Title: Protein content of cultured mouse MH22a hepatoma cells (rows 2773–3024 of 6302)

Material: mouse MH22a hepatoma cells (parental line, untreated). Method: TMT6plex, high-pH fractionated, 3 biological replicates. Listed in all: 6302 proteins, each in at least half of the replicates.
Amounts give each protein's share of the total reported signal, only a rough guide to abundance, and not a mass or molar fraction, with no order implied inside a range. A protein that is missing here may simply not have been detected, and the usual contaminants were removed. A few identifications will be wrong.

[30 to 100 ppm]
- Aatf Protein AATF
- Abcb8 Mitochondrial potassium channel ATP-binding subunit
- Abcd1 ATP-binding cassette sub-family D member 1
- Acad10 Acyl-CoA dehydrogenase family member 10
- Acads Short-chain specific acyl-CoA dehydrogenase, mitochondrial
- Adam10 Disintegrin and metalloproteinase domain-containing protein 10
- Adck5 Uncharacterized aarF domain-containing protein kinase 5
- Agpat4 1-acyl-sn-glycerol-3-phosphate acyltransferase delta
- Ahcyl2 Putative adenosylhomocysteinase 3
- Aifm2 Ferroptosis suppressor protein 1
- Aldh16a1 Aldehyde dehydrogenase family 16 member A1
- Aldh1a1 Aldehyde dehydrogenase 1A1
- Aldh3a2 Aldehyde dehydrogenase
- Alg1 Chitobiosyldiphosphodolichol beta-mannosyltransferase
- Anapc5 Anaphase-promoting complex subunit 5
- Aprt Adenine phosphoribosyltransferase
- Arhgap30 Rho GTPase-activating protein 30
- Arhgef17 Rho guanine nucleotide exchange factor 17
- Arhgef18 Rho guanine nucleotide exchange factor 18
- Arih2 Ariadne homolog 2 (Drosophila), isoform CRA_a
- Atp11c Phospholipid-transporting ATPase
- Atp5d ATP synthase subunit delta, mitochondrial
- Bpnt2 Golgi-resident adenosine 3',5'-bisphosphate 3'-phosphatase
- Brip1 Fanconi anemia group J protein homolog
- Brox BRO1 domain-containing protein BROX
- Capns1 Calpain small subunit 1
- Capza2 F-actin-capping protein subunit alpha-2
- Casp7 Caspase-7
- Cbr4 3-oxoacyl-[acyl-carrier-protein] reductase
- Cd9 CD9 antigen
- Cdk17 Cyclin-dependent kinase 17
- Chtf18 CTF18, chromosome transmission fidelity factor 18 homolog (S. cerevisiae), isoform CRA_a
- Ckap2l Cytoskeleton-associated protein 2-like
- Cmtm3 CKLF-like MARVEL transmembrane domain-containing protein 3
- Copz1 Coatomer subunit zeta-1
- Coq9 Ubiquinone biosynthesis protein COQ9, mitochondrial
- Cpox Oxygen-dependent coproporphyrinogen-III oxidase, mitochondrial
- Cpt1a Carnitine O-palmitoyltransferase 1, liver isoform
- Csk Tyrosine-protein kinase CSK
- Csrp1 Cysteine and glycine-rich protein 1
- Ctdspl2 CTD small phosphatase-like protein 2
- Ctps2 CTP synthase 2
- Cyb5b Cytochrome b5 type B
- Dcaf7 DDB1- and CUL4-associated factor 7
- Dctn3 Dynactin subunit 3
- Ddx41 Probable ATP-dependent RNA helicase DDX41
- Denr Density-regulated protein
- Dpysl5 Dihydropyrimidinase-related protein 5
- Ech1 Delta(3,5)-Delta(2,4)-dienoyl-CoA isomerase, mitochondrial
- Eef1akmt1 Protein-lysine N-methyltransferase N6amt2
- Eif2ak2 Interferon-induced, double-stranded RNA-activated protein kinase
- Eif2b2 Translation initiation factor eIF2B subunit beta
- Eif4enif1 Eukaryotic translation initiation factor 4E transporter
- Elp3 Elongator complex protein 3
- Eny2 Transcription and mRNA export factor ENY2
- Ergic1 1200007D18Rik protein
- Ergic2 Endoplasmic reticulum-Golgi intermediate compartment protein 2
- Fam213a Redox-regulatory protein FAM213A
- Fam83d Protein FAM83D
- Fam98b Protein FAM98B
- Fbxl20 F-box/LRR-repeat protein 20
- Fndc3b Fibronectin type III domain-containing protein 3B
- Fto Alpha-ketoglutarate-dependent dioxygenase FTO
- Gale UDP-glucose 4-epimerase
- Gclc Glutamate--cysteine ligase catalytic subunit
- Gid8 Glucose-induced degradation protein 8 homolog
- Gins2 DNA replication complex GINS protein PSF2
- Gk Glycerol kinase
- Gm20431 Protein Gm20431
- Gm21992 Protein Gm21992
- Golim4 Golgi integral membrane protein 4
- Golph3 Golgi phosphoprotein 3
- Gpatch8 G patch domain-containing protein 8
- Gstt1 Glutathione S-transferase theta-1
- Gtf2f2 General transcription factor IIF subunit 2
- Gtf3c5 General transcription factor 3C polypeptide 5
- H1-0 Histone H1.0
- H3f3a Histone H3
- Haus4 HAUS augmin-like complex subunit 4
- Hdhd5 Haloacid dehalogenase-like hydrolase domain-containing 5
- Hectd3 E3 ubiquitin-protein ligase HECTD3
- Hjurp Holliday junction recognition protein
- Hn1l HN1-like protein
- Hspa12a Heat shock 70 kDa protein 12A
- Hypk Huntingtin-interacting protein K
- Ikbkg NF-kappa-B essential modulator
- Ilf2 Interleukin enhancer-binding factor 2
- Ints2 Integrator complex subunit 2
- Ints3 Integrator complex subunit 3
- Ints8 Integrator complex subunit 8
- Irf2bp2 Interferon regulatory factor 2-binding protein 2
- Isoc2a Isochorismatase domain-containing protein 2A
- Ivns1abp Influenza virus NS1A-binding protein homolog
- Kiaa2013 Uncharacterized protein KIAA2013
- Kif13a Kinesin-like protein KIF13A
- Kif20b Kinesin-like protein KIF20B
- Lancl1 Glutathione S-transferase LANCL1
- Ldlrap1 Low density lipoprotein receptor adapter protein 1
- Lrrc8c Volume-regulated anion channel subunit LRRC8C
- Lrrfip2 Leucine-rich repeat flightless-interacting protein 2
- Lsm2 U6 snRNA-associated Sm-like protein LSm2
- Lypla1 Acyl-protein thioesterase 1
- Maged2 Maged2 protein
- Magi3 Membrane associated guanylate kinase, WW and PDZ domain containing 3, isoform CRA_a
- Maip1 m-AAA protease-interacting protein 1, mitochondrial
- Man2b2 Epididymis-specific alpha-mannosidase
- Mapk3 Mitogen-activated protein kinase 3
- Mastl Serine/threonine-protein kinase greatwall
- Mcm10 Protein MCM10 homolog
- Med13 Mediator of RNA polymerase II transcription subunit 13
- Med14 Mediator of RNA polymerase II transcription subunit 14
- Mettl16 Methyltransferase-like protein
- Mief1 Mitochondrial dynamics protein MID51
- Morf4l2 Mortality factor 4-like protein 2
- Mpp5 MAGUK p55 subfamily member 5
- Mrpl11 Large ribosomal subunit protein uL11m
- Mrpl21 Large ribosomal subunit protein bL21m
- Mrpl24 Large ribosomal subunit protein uL24m
- Mrpl9 39S ribosomal protein L9, mitochondrial
- Mrps16 Small ribosomal subunit protein bS16m
- Mrps22 Small ribosomal subunit protein mS22
- Mrps26 Small ribosomal subunit protein mS26
- Mtmr12 Myotubularin-related protein 12
- N4bp1 NEDD4-binding protein 1
- Ncoa3 Nuclear receptor coactivator 3
- Ndrg1 N-myc downstream regulated gene 1
- Ndufc2 NADH dehydrogenase [ubiquinone] 1 subunit C2
- Ndufs3 NADH dehydrogenase [ubiquinone] iron-sulfur protein 3, mitochondrial
- Ndufs5 NADH dehydrogenase [ubiquinone] iron-sulfur protein 5
- Nek9 Serine/threonine-protein kinase Nek9
- Nelfe Negative elongation factor E
- Nemp1 Nuclear envelope integral membrane protein 1
- Nfatc4 Nuclear factor of activated T-cells, cytoplasmic 4
- Nfrkb Nuclear factor related to kappa-B-binding protein
- Nipsnap1 Protein NipSnap homolog 1
- Npepl1 Probable aminopeptidase NPEPL1
- Ntan1 Protein N-terminal asparagine amidohydrolase
- Nubp1 Cytosolic Fe-S cluster assembly factor NUBP1
- Nudt14 Uridine diphosphate glucose pyrophosphatase NUDT14
- Osbpl11 Oxysterol-binding protein
- Osbpl8 Oxysterol-binding protein-related protein 8
- Ostf1 Osteoclast-stimulating factor 1
- Pam16 Mitochondrial import inner membrane translocase subunit TIM16
- Pan3 PAN2-PAN3 deadenylation complex subunit Pan3
- Parp12 Protein mono-ADP-ribosyltransferase PARP12
- Pdk1 [Pyruvate dehydrogenase (acetyl-transferring)] kinase isozyme 1, mitochondrial
- Pecr Peroxisomal trans-2-enoyl-CoA reductase
- Phf14 PHD finger protein 14
- Phf8 Histone lysine demethylase PHF8
- Pik3cb Phosphatidylinositol 4,5-bisphosphate 3-kinase catalytic subunit beta isoform
- Pik3r4 Phosphoinositide 3-kinase regulatory subunit 4
- Pip4k2b Phosphatidylinositol 5-phosphate 4-kinase type-2 beta
- Pnpla6 Neuropathy target esterase
- Pofut2 GDP-fucose protein O-fucosyltransferase 2
- Polr2c DNA-directed RNA polymerase II subunit RPB3
- Polr3c DNA-directed RNA polymerase III subunit RPC3
- Ppih Peptidyl-prolyl cis-trans isomerase
- Ppp2r1b Serine/threonine-protein phosphatase 2A 65 kDa regulatory subunit A beta isoform
- Ppp3cb Serine/threonine-protein phosphatase
- Prkaca cAMP-dependent protein kinase catalytic subunit alpha
- Prpsap1 MCG6846, isoform CRA_c
- Prune1 Exopolyphosphatase PRUNE1
- Psd4 PH and SEC7 domain-containing protein 4
- Psmf1 Proteasome (Prosome, macropain) inhibitor subunit 1
- Psmg1 Proteasome assembly chaperone 1
- Ptpn14 Tyrosine-protein phosphatase non-receptor type 14
- Ptpn21 Protein tyrosine phosphatase, non-receptor type 21, isoform CRA_a
- Ptprf Receptor-type tyrosine-protein phosphatase F
- Pum1 Pumilio homolog 1
- Qdpr Dihydropteridine reductase
- Rab3a Ras-related protein Rab-3A
- Rab5a Ras-related protein Rab-5A
- Rabl6 Rab-like protein 6
- Rbl1 Retinoblastoma-like protein 1
- Rbms1 RNA-binding motif, single-stranded-interacting protein 1
- Rbmx2 RNA-binding motif protein, X-linked 2
- Riox1 Ribosomal oxygenase 1
- Rnaseh2b Ribonuclease H2 subunit B
- Rnf25 E3 ubiquitin-protein ligase RNF25
- Rps12 Small ribosomal subunit protein eS12
- Rps14 Small ribosomal subunit protein uS11
- Rps19bp1 Active regulator of SIRT1
- Rps28 40S ribosomal protein S28
- Rps6ka5 Ribosomal protein S6 kinase alpha-5
- Rras Ras-related protein R-Ras
- Sars2 Serine--tRNA ligase, mitochondrial
- Scrn1 Secernin-1
- Sec22b Vesicle-trafficking protein SEC22b
- Sec61a1 Protein transport protein Sec61 subunit alpha isoform 1
- Senp3 Sentrin-specific protease 3
- Senp7 Sentrin-specific protease 7
- Sept11 Septin-11
- Serinc1 Axotomy induced glycoprotein 2
- Serpinb9 Protein Serpinb9
- Sestd1 SEC14 domain and spectrin repeat-containing protein 1
- Sipa1l2 Signal-induced proliferation-associated 1-like protein 2
- Skic8 Superkiller complex protein 8
- Slc12a7 Solute carrier family 12 member 7
- Slc30a9 Zinc transporter 9
- Smad2 Mothers against decapentaplegic homolog 2
- Smg6 Telomerase-binding protein EST1A
- Smg7 Nonsense-mediated mRNA decay factor SMG7
- Snrpb2 U2 small nuclear ribonucleoprotein B''
- Snu13 NHP2-like protein 1
- Snupn Snurportin-1
- Sorbs1 Sorbin and SH3 domain-containing protein 1
- Spryd4 SPRY domain-containing protein 4
- Srpk2 SRSF protein kinase 2
- Ssr3 Translocon-associated protein subunit gamma
- Stam Signal transducing adapter molecule 1
- Stat2 Signal transducer and activator of transcription
- Stau2 Double-stranded RNA-binding protein Staufen homolog 2
- Stk38 Serine/threonine-protein kinase 38
- Sumo1 Small ubiquitin-related modifier 1
- Suox Sulfite oxidase, mitochondrial
- Taok2 Serine/threonine-protein kinase TAO2
- Tap2 Antigen peptide transporter 2
- Tasor2 Protein TASOR 2
- Tbcc Tubulin-specific chaperone C
- Tdrkh Tudor and KH domain-containing protein
- Tipin TIMELESS-interacting protein
- Tmed2 Transmembrane emp24 domain trafficking protein 2
- Tmem70 Transmembrane protein 70, mitochondrial
- Tpm2 Tropomyosin beta chain
- Trappc5 Trafficking protein particle complex subunit 5
- Trim24 Transcription intermediary factor 1-alpha
- Trip13 Pachytene checkpoint protein 2 homolog
- Trip4 Activating signal cointegrator 1
- Ttn Titin
- Tuba4a Tubulin alpha-4A chain
- Ube2n Ubiquitin-conjugating enzyme E2 N
- Ufm1 Ubiquitin-fold modifier 1
- Uhrf1bp1 Protein Uhrf1bp1
- Usp33 Ubiquitin carboxyl-terminal hydrolase 33
- Vkorc1l1 Vitamin K epoxide reductase complex subunit 1-like protein 1
- Wasl Neural Wiskott-Aldrich syndrome protein
- Wbscr22 MCG16714, isoform CRA_d
- Wdr36 Protein Wdr36
- Wdr76 WD repeat-containing protein 76
- Xpc DNA repair protein-complementing XP-C cells homolog
- Xpo6 Exportin-6
- Xylb Xylulose kinase
- Yars2 Tyrosine--tRNA ligase, mitochondrial
- Zc3hc1 Nuclear-interacting partner of ALK
- Zcchc8 Zinc finger CCHC domain-containing protein 8
- Zfyve26 Zinc finger FYVE domain-containing protein 26
- Zhx2 Zinc fingers and homeoboxes protein 2
- Zmiz1 Zinc finger MIZ domain-containing protein 1
- Znf655 Zinc finger protein 655
- Znhit6 Box C/D snoRNA protein 1
- Zranb2 Zinc finger Ran-binding domain-containing protein 2
- Zswim8 Zinc finger SWIM domain-containing protein 8